At3g16220 – At3g16220, Arabidopsis thaliana

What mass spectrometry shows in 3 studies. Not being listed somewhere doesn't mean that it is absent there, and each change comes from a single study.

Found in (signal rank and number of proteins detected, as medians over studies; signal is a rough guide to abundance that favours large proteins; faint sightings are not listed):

leaf: rank 2400 of 4300 (1 study)
whole plant: rank 4400 of 10000 (1 study)

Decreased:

ciaf1-1 mutant vs wild type Col-0, in leaves of mature rosette of Arabidopsis thaliana: 1.4-fold (n=2)